**Canis lupus Beta-2-microglobulin (B2M)**

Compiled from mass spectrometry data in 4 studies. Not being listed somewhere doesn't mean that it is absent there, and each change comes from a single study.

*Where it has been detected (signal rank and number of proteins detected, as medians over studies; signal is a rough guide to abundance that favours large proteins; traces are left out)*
- cerebrospinal fluid: #15 of 1000 (1 study)
- blood plasma: #110 of 220 (1 study)
- endothelial colony-forming cells: #1800 of 7200 (1 study)

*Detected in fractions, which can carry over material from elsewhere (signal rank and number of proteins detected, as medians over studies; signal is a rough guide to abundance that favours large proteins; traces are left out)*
- cerebrospinal fluid, depleted of abundant proteins: #20 of 1100 (1 study)
- cerebrospinal fluid, extracellular vesicles: #44 of 1300 (1 study)
- cerebrospinal fluid, SEC fraction 5: #70 of 1200 (1 study)
- cerebrospinal fluid, SEC fraction 4: #72 of 1100 (1 study)
- distal colon, mucus: #280 of 3600 (1 study)
- jejunum, mucus: #330 of 3500 (1 study)
- duodenum, mucus: #360 of 3300 (1 study)
- proximal colon, mucus: #380 of 3200 (1 study)
- ileum, mucus: #400 of 3100 (1 study)
- cecum, mucus: #630 of 2700 (1 study)

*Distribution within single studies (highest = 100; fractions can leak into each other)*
- fractions of cerebrospinal fluid: whole 100, depleted of abundant proteins 70, extracellular vesicles 16, SEC fraction 4 15, down to SEC fraction 5 3

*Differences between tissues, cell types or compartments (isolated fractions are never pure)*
- pooled cerebrospinal fluid from dogs | SEC fraction 3 (EV-enriched) vs intact CSF | 5.7× lower (n=3)